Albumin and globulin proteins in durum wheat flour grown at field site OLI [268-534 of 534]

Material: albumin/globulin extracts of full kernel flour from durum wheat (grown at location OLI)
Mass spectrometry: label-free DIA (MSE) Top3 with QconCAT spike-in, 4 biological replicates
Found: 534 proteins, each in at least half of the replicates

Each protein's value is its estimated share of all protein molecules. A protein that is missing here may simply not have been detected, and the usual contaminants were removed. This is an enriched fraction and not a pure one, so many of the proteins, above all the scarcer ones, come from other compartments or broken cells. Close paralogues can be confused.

LOC123176155 (rRNA N-glycosidase) — 0.046%
LOC123085798 (Cupin type-1 domain-containing protein) — 0.046%
P84964 (Defensin Tm-AMP-D1.2) — 0.046%
TRITD_1Av1G043470 (Dihydrolipoyl dehydrogenase) — 0.046%
TRITD_2Bv1G251130 (Calreticulin) — 0.046%
LOC543318 (Beta-amylase) — 0.045%
TRITD_4Bv1G013050 (14_3_3 domain-containing protein) — 0.045%
A0A3B6H789 (Pectin acetylesterase) — 0.045%
A7LM55 (Peptidyl-prolyl cis-trans isomerase) — 0.045%, detected in 3 of 4
A0A3B5YZG7 (Uncharacterized protein) — 0.044%
LOC123106376 (SMP domain-containing protein) — 0.044%
TRITD_1Av1G039990 (Uncharacterized protein) — 0.043%
LEA5 (LEA protein) — 0.043%
LOC123108157 (Phytocyanin domain-containing protein) — 0.043%
A0A3B6RQL1 (Phosphoglycerate kinase) — 0.042%
TRAES_3BF072800050CFD_c1 (Uncharacterized protein) — 0.042%
A0A3B6IRG5 (Non-specific lipid-transfer protein) — 0.042%
LOC123085748 (Ricin B-type lectin domain-containing protein) — 0.041%
LOC123095636 (Uncharacterized protein) — 0.041%
TRITD_7Av1G031110 (Profilin) — 0.041%
LOC123116966 (SMP domain-containing protein) — 0.041%, detected in 3 of 4
LOC123167245 (Seed maturation protein) — 0.041%
TRITD_3Bv1G217320 (Fructose-bisphosphate aldolase) — 0.041%
LOC123105870 (Cupin type-1 domain-containing protein) — 0.041%
P04464 (Calmodulin) — 0.041%
TRITD_2Bv1G065410 (Sucrose synthase) — 0.04%
TRIUR3_27165 (Phosphoenolpyruvate carboxylase 2) — 0.04%
LOC123058547 (Uncharacterized protein) — 0.04%
LOC123070589 (Peroxiredoxin) — 0.039%
LOC542992 (Glutathione S-transferase) — 0.039%
A0A3B6ED63 (WHy domain-containing protein) — 0.039%
TRIUR3_18164 (Phosphoglucomutase, cytoplasmic) — 0.039%
TRITD_2Bv1G034950 (Uncharacterized protein) — 0.039%
TRITD_3Av1G014740 (14_3_3 domain-containing protein) — 0.039%
TRITD_3Av1G175540 (WD_REPEATS_REGION domain-containing protein) — 0.038%
LOC123185520 (SHSP domain-containing protein) — 0.038%
TRITD_5Av1G133030 (Oleosin) — 0.038%
LOC123180304 (Uncharacterized protein) — 0.038%
LOC123081835 (VOC domain-containing protein) — 0.038%
TRITD_6Bv1G038630 (Endoglucanase) — 0.038%
TRITD_1Bv1G217520 (Ldh_1_C domain-containing protein) — 0.038%, detected in 3 of 4
A0A3B5YRR0 (Chymotrypsin inhibitor-2) — 0.037%
T1NNA6 (Uncharacterized protein) — 0.037%
TRITD_2Av1G177620 (Uncharacterized protein) — 0.037%
LOC100037540 (Carboxypeptidase) — 0.037%
TRITD_2Av1G035490 (EF1_GNE domain-containing protein) — 0.037%
TRITD_4Av1G200750 (RRM domain-containing protein) — 0.036%
TRIUR3_05357 (RNase H domain-containing protein) — 0.036%
TRIUR3_09843 (Superoxide dismutase) — 0.035%
A0A3B6DFQ8 (Tr-type G domain-containing protein) — 0.035%
LOC101290610 (4-hydroxy-7-methoxy-3-oxo-3,4-dihydro-2H-1,4-benzoxazin-2-yl glucosidebeta-D-glucosidase) — 0.035%
TRITD_1Bv1G217370 (Ketol-acid reductoisomerase) — 0.035%
LOC123185508 (Endoglucanase) — 0.034%
TRITD_3Av1G230710 (Fructose-bisphosphate aldolase) — 0.034%
LOC123087362 (5-methyltetrahydropteroyltriglutamate--homocysteine S-methyltransferase) — 0.034%
LOC543068 (Thioredoxin) — 0.034%
TRITD_1Av1G143620 (Peptidase_M24 domain-containing protein) — 0.034%
TSA (2-Cys peroxiredoxin BAS1, chloroplastic) — 0.034%
A0A3B6N0E5 (Glutathione S-transferase) — 0.034%
LOC123133789 (Uncharacterized protein) — 0.034%
TRITD_1Av1G009070 (Glucose-6-phosphate isomerase) — 0.033%
TRITD_7Av1G084520 (Formate dehydrogenase, mitochondrial) — 0.033%
TRITD_2Av1G032620 (Xylose isomerase) — 0.033%
TRITD_2Bv1G158440 (Aldo_ket_red domain-containing protein) — 0.033%
LOC123100796 (AAI domain-containing protein) — 0.033%
A0A3B6ER07 (Peptidase A1 domain-containing protein) — 0.033%
LOC732713 (Histone H2A) — 0.032%, detected in 3 of 4
TRIUR3_10578 (40S ribosomal protein S20) — 0.032%
TRITD_3Av1G209900 (Uncharacterized protein) — 0.032%
glu-B1 (HMW-GS protein) — 0.032%
DHN15.2 (Dehydrin 2) — 0.032%
Xip-III (Xylanase inhibitor XIP-III) — 0.032%
LOC123098555 (Uncharacterized protein) — 0.032%
TRITD_5Bv1G007980 (Meth_synt_2 domain-containing protein) — 0.032%, detected in 3 of 4
TRITD_2Bv1G089680 (Beta-amylase) — 0.032%, detected in 3 of 4
LOC123137160 (60S ribosomal protein L6) — 0.032%
TRITD_1Av1G204440 (Histone domain-containing protein) — 0.031%
LOC123070845 (Heat shock protein 70) — 0.031%
TRITD_4Av1G096940 (14_3_3 domain-containing protein) — 0.031%
xi-IIA (Xylanase inhibitor) — 0.031%
LOC123134215 (lactoylglutathione lyase) — 0.031%
TRITD_3Av1G182520 (Malic enzyme) — 0.031%
TRITD_5Av1G198170 (MBD domain-containing protein) — 0.031%
LOC123078150 (Cysteine proteinase inhibitor) — 0.031%
A5HMG1 (HMW glutenin subunit 1Bx13) — 0.031%
TRITD_7Bv1G138870 (Uncharacterized protein) — 0.03%
LOC123113181 (Ribosomal_L18_c domain-containing protein) — 0.03%
TRITD_2Bv1G182460 (Uncharacterized protein) — 0.03%
TRITD_4Bv1G108570 (Uncharacterized protein) — 0.03%, detected in 3 of 4
TRIUR3_24152 (SHSP domain-containing protein) — 0.03%
TRITD_5Av1G006040 (RRM domain-containing protein) — 0.03%
LOC123186422 (Plant antimicrobial peptide domain-containing protein) — 0.029%
TRITD_1Av1G021620 (Uncharacterized protein) — 0.029%
TRIUR3_07055 (PMEI domain-containing protein) — 0.029%, detected in 3 of 4
CAMPLR22A2D_LOCUS5051 (Uncharacterized protein) — 0.029%
B0FRH4 (Aspartate aminotransferase) — 0.029%
Tahsp17.3 (Heat shock protein 17.3) — 0.029%
xi-IIB (Xylanase inhibitor) — 0.029%
TRITD_7Av1G131980 (Glucose-1-phosphate adenylyltransferase) — 0.029%
TRITD_7Bv1G149730 (Uncharacterized protein) — 0.029%
LOC543244 (Heat shock protein 90) — 0.028%
TRITD_4Av1G033110 (SHSP domain-containing protein) — 0.028%
TRITD_5Bv1G004610 (Uncharacterized protein) — 0.028%, detected in 2 of 4
TRITD_1Av1G113230 (Uncharacterized protein) — 0.028%
LOC123111103 (Aminotran_1_2 domain-containing protein) — 0.028%
TRITD_3Bv1G094500 (Uncharacterized protein) — 0.028%
TRITD_6Av1G221580 (Aconitate hydratase) — 0.028%
A0A3B6A1L0 (Uncharacterized protein) — 0.027%
LOC123056724 (BOWMAN_BIRK domain-containing protein) — 0.027%
TRIUR3_29139 (Embryonic protein DC-8) — 0.027%
TRITD_5Av1G009800 (Uncharacterized protein) — 0.027%
Gsp1B (Grain softness protein 1B) — 0.027%, detected in 3 of 4
TCTP (Translationally controlled tumor protein) — 0.027%
LOC542908 (Uncharacterized protein) — 0.027%, detected in 3 of 4
A0A3B5XV32 (Cupin type-1 domain-containing protein) — 0.027%
TRITD_3Av1G035580 (SHSP domain-containing protein) — 0.027%
P84965 (Defensin Tk-AMP-D1.1) — 0.026%, detected in 3 of 4
TRITD_7Bv1G227950 (Cupin type-1 domain-containing protein) — 0.026%
Q9ST58 (Serpin-Z1C) — 0.025%, detected in 3 of 4
TRITD_1Av1G218340 (Uncharacterized protein) — 0.025%, detected in 2 of 4
TRITD_4Bv1G160070 (Uncharacterized protein) — 0.025%
TRITD_1Bv1G228610 (Nucleoside diphosphate kinase) — 0.025%
TRIUR3_19903 (Phosphoglycerate kinase) — 0.025%
LOC123106959 (Oleosin) — 0.025%, detected in 3 of 4
H9AXB3 (Serpin-N3.2) — 0.025%, detected in 3 of 4
CYP23-a (Peptidyl-prolyl cis-trans isomerase) — 0.024%
TRITD_4Bv1G013910 (Uncharacterized protein) — 0.024%
TRITD_6Av1G214650 (Uncharacterized protein) — 0.024%
A0A3B5Y1F9 (Pyruvate, phosphate dikinase) — 0.024%, detected in 3 of 4
LOC123074307 (Uncharacterized protein) — 0.024%
TRIUR3_07263 (Uncharacterized protein) — 0.024%
A0A1W6C2K0 (Alpha-gliadin) — 0.024%
TRITD_4Av1G243640 (Starch synthase, chloroplastic/amyloplastic) — 0.023%
CAMPLR22A2D_LOCUS2891 (Uncharacterized protein) — 0.023%
hsp101b-A (Heat shock protein 101) — 0.023%, detected in 3 of 4
TRITD_1Bv1G001930 (Peptidyl-prolyl cis-trans isomerase) — 0.023%
LOC123056303 (Cold shock domain protein 2) — 0.022%
LOC123166928 (Elongation factor 1-gamma 2) — 0.022%
TRIUR3_05314 (Uncharacterized protein) — 0.022%, detected in 3 of 4
TRITD_3Av1G161850 (Uncharacterized protein) — 0.022%
TRITD_1Bv1G048970 (40S ribosomal protein S4) — 0.022%
A0A455QSC4 (Alpha-gliadin) — 0.022%, detected in 2 of 4
TRITD_3Av1G031020 (Histone H2A) — 0.022%, detected in 2 of 4
TRITD_2Av1G053920 (Sucrose synthase) — 0.021%
TRIUR3_02355 (Gamma-hordein-3) — 0.021%, detected in 2 of 4
TRITD_5Av1G126090 (Uncharacterized protein) — 0.021%
TRITD_5Av1G149610 (Uncharacterized protein) — 0.021%
TRITD_7Bv1G054860 (AB hydrolase-1 domain-containing protein) — 0.021%
TRITD_3Av1G281830 (Cytochrome b5 heme-binding domain-containing protein) — 0.021%
TRITD_3Av1G240310 (AA_TRNA_LIGASE_II domain-containing protein) — 0.021%
A0A3B6K9Q1 (5-methyltetrahydropteroyltriglutamate--homocysteine S-methyltransferase) — 0.021%, detected in 3 of 4
LOC123189414 (Aldose 1-epimerase) — 0.021%
TRITD_4Av1G053880 (Uncharacterized protein) — 0.02%
TRITD_1Av1G180370 (Uncharacterized protein) — 0.02%
LOC123143951 (30S ribosomal protein S11, chloroplastic) — 0.02%
TRITD_4Bv1G010400 (Uncharacterized protein) — 0.02%, detected in 2 of 4
TRITD_7Bv1G119040 (Uncharacterized protein) — 0.02%, detected in 3 of 4
TRITD_7Av1G007490 (6PGD domain-containing protein) — 0.02%
TRITD_4Av1G240740 (Enolase_C domain-containing protein) — 0.02%
TRIUR3_16780 (PMEI domain-containing protein) — 0.02%
TRITD_1Av1G176390 (Uncharacterized protein) — 0.02%
LOC123059798 (Uncharacterized protein) — 0.02%, detected in 3 of 4
TRITD_2Av1G148430 (Eukaryotic translation initiation factor 5A) — 0.02%
A0A3B5ZW34 (Uncharacterized protein) — 0.019%
TRIUR3_18141 (Chitinase 2) — 0.019%, detected in 3 of 4
TRITD_4Av1G223940 (Uncharacterized protein) — 0.019%, detected in 3 of 4
TRITD_4Av1G000240 (40S ribosomal protein SA) — 0.019%
TRITD_3Bv1G245150 (ATP synthase subunit alpha) — 0.018%
s-2 (S-2) — 0.018%
A0A3B6H2L0 (Peroxidase) — 0.018%
LOC123191086 (Uncharacterized protein) — 0.018%
TRITD_2Av1G288880 (Uncharacterized protein) — 0.018%
TRITD_1Av1G002360 (AAI domain-containing protein) — 0.018%, detected in 2 of 4
LOC123107144 (Uncharacterized protein) — 0.018%
TRITD_1Bv1G212010 (DnaJ_C domain-containing protein) — 0.018%
A0A3B6PFH8 (Glyco_hydro_18 domain-containing protein) — 0.018%, detected in 3 of 4
LOC123116545 (Uncharacterized protein) — 0.017%
TRITD_1Av1G189920 (Flavodoxin-like domain-containing protein) — 0.017%
TRITD_5Bv1G209030 (SERPIN domain-containing protein) — 0.017%
A0A2Z6ERN7 (Heat shock protein 1) — 0.017%
TRITD_7Av1G163420 (Gp_dh_N domain-containing protein) — 0.017%, detected in 2 of 4
LOC123105439 (H15 domain-containing protein) — 0.017%
Q8W192 (Dehydrin WZY1-1) — 0.017%, detected in 3 of 4
TRITD_5Av1G232950 (Uncharacterized protein) — 0.016%, detected in 3 of 4
TRAES_3BF087800010CFD_c1 (Malate dehydrogenase) — 0.016%
Q9ST57 (Serpin-Z2A) — 0.016%
LOC123124921 (Uncharacterized protein) — 0.016%
TRITD_7Av1G247630 (Uncharacterized protein) — 0.016%, detected in 3 of 4
A0A3B6U775 (AAI domain-containing protein) — 0.016%, detected in 2 of 4
LOC123094127 (Histone domain-containing protein) — 0.016%, detected in 3 of 4
Gli-Z5 (Alpha-gliadin) — 0.016%
A0A1P8DSP3 (Alpha-gliadin storage protein) — 0.016%
LOC123111177 (Uncharacterized protein) — 0.016%
B8XU59 (Low molecular weight glutenin) — 0.016%, detected in 3 of 4
TRITD_2Bv1G036540 (PA domain-containing protein) — 0.016%
Gsp1 (GSP1) — 0.015%, detected in 3 of 4
TRITD_3Av1G030990 (Uncharacterized protein) — 0.015%, detected in 3 of 4
TRITD_3Bv1G067600 (WHy domain-containing protein) — 0.015%
A0A3B6U2D8 (Uncharacterized protein) — 0.015%
LOC123174596 (Uncharacterized protein) — 0.015%
TRITD_1Av1G107050 (Uncharacterized protein) — 0.015%
A0A3B6RP99 (Uncharacterized protein) — 0.015%
TRITD_5Av1G227940 (Phytocyanin domain-containing protein) — 0.015%
TRITD_4Av1G198150 (Uncharacterized protein) — 0.015%, detected in 3 of 4
TRITD_4Av1G010230 (Uncharacterized protein) — 0.015%
Glu-1Bx (HMW glutenin x-type subunit 1Bx6) — 0.015%, detected in 3 of 4
LOC123098392 (Cupin type-1 domain-containing protein) — 0.015%
LOC100146095 (Cupin type-1 domain-containing protein) — 0.014%
CAMPLR22A2D_LOCUS1134 (Cysteine proteinase inhibitor) — 0.014%
Glu-1Ax2.1 (High molecular weight glutenin 1Ax2.1) — 0.014%
TRIUR3_00911 (Uncharacterized protein) — 0.014%
FBA18 (Fructose-1,6-bisphosphate aldolase 18) — 0.014%, detected in 2 of 4
P81713 (Bowman-Birk type trypsin inhibitor) — 0.013%, detected in 3 of 4
TRITD_1Bv1G076140 (Uncharacterized protein) — 0.013%
D3JUT3 (Xylanase inhibitor protein I) — 0.013%, detected in 3 of 4
Q6IVU6 (Dehydrin) — 0.013%, detected in 2 of 4
TRIUR3_17355 (Uncharacterized protein) — 0.013%
TRITD_1Bv1G213590 (Uncharacterized protein) — 0.013%
TTHV (Type-5 thionin) — 0.013%
A0A3B6SMC2 (Ubiquitin-like domain-containing protein) — 0.013%, detected in 3 of 4
TRITD_4Bv1G126530 (Uncharacterized protein) — 0.013%
TRAES_3BF087900030CFD_c1 (Uncharacterized protein) — 0.012%, detected in 3 of 4
TRITD_5Bv1G199600 (Uncharacterized protein) — 0.012%
TRAES_3BF001100040CFD_c1 (Knot1 domain-containing protein) — 0.012%, detected in 2 of 4
TRITD_6Av1G037160 (Histone H2A) — 0.012%
B2LS26 (HMW glutenin subunit Ty-4) — 0.012%, detected in 3 of 4
LOC123159214 (Caffeoyl-CoA O-methyltransferase) — 0.011%
agpl (Glucose-1-phosphate adenylyltransferase) — 0.011%, detected in 3 of 4
T1MQY4 (Uncharacterized protein) — 0.011%, detected in 3 of 4
LOC123125905 (Phytocyanin domain-containing protein) — 0.011%
TRITD_4Av1G137060 (Glyco_hydro_18 domain-containing protein) — 0.011%, detected in 3 of 4
NRX (Nucleoredoxin) — 0.011%
LOC123190672 (UDP-arabinopyranose mutase) — 0.01%, detected in 3 of 4
TRIUR3_16950 (SHSP domain-containing protein) — 0.0098%
TRITD_4Av1G002700 (Uncharacterized protein) — 0.0092%, detected in 3 of 4
LOC543396 (Uncharacterized protein) — 0.0089%, detected in 3 of 4
WMAI (Monomeric alpha-amylase inhibitor) — 0.0086%, detected in 2 of 4
LOC123169573 (Uncharacterized protein) — 0.0084%, detected in 3 of 4
LOC123116313 (SHSP domain-containing protein) — 0.0083%, detected in 3 of 4
Glu-A1-2 (High-molecular-weight glutenin subunit) — 0.0082%, detected in 3 of 4
LOC123105269 (SERPIN domain-containing protein) — 0.0076%, detected in 2 of 4
TRAES_3BF066700050CFD_c1 (SHSP domain-containing protein) — 0.0073%
A0A3B6DPL3 (Peroxidase) — 0.0069%, detected in 2 of 4
TRITD_4Bv1G062200 (Uncharacterized protein) — 0.0069%, detected in 2 of 4
Pinb (Puroindoline B) — 0.0066%, detected in 3 of 4
TRITD_7Av1G226520 (Uncharacterized protein) — 0.0064%, detected in 2 of 4
B5A8A6 (Glutaredoxin) — 0.0063%
TRITD_6Bv1G223400 (Peptidyl-prolyl cis-trans isomerase) — 0.0062%, detected in 3 of 4
s-4 (S-4) — 0.0054%, detected in 3 of 4
TRITD_7Av1G052740 (Uncharacterized protein) — 0.0052%, detected in 2 of 4
T1NLG4 (Uncharacterized protein) — 0.0051%, detected in 2 of 4
LOC123044617 (Beta-amylase) — 0.0045%, detected in 2 of 4
tlxi (Thaumatin-like xylanase inhibitor) — 0.0044%, detected in 2 of 4
P93693 (Serpin-Z1B) — 0.0044%, detected in 2 of 4
TRITD_3Bv1G271190 (Uncharacterized protein) — 0.0044%, detected in 2 of 4
A0A3B6TW80 (Knottins-like domain-containing protein) — 0.0042%, detected in 2 of 4
TRITD_3Bv1G012590 (SHSP domain-containing protein) — 0.0036%, detected in 3 of 4
TRAES_3BF117100180CFD_c1 (phosphoenolpyruvate carboxylase) — 0.0033%, detected in 2 of 4
TRITD_5Bv1G039950 (Uncharacterized protein) — 0.0031%, detected in 2 of 4
TRITD_2Bv1G178040 (Uncharacterized protein) — 0.003%, detected in 3 of 4
A7UME1 (Xylanase inhibitor 725ACC) — 0.0028%, detected in 2 of 4
P0CZ05 (Avenin-like b2) — 0.0021%, detected in 2 of 4
TRIUR3_10394 (SHSP domain-containing protein) — 0.0017%, detected in 2 of 4
TRITD_3Av1G035590 (SHSP domain-containing protein) — 0.0016%, detected in 2 of 4
Wrab19 (ABA-inducible protein WRAB1) — 0.0015%, detected in 2 of 4
TRITD_1Av1G205490 (Uncharacterized protein) — 0.0014%, detected in 3 of 4
TRITD_3Bv1G281080 (Histone H2A) — 0.0013%, detected in 2 of 4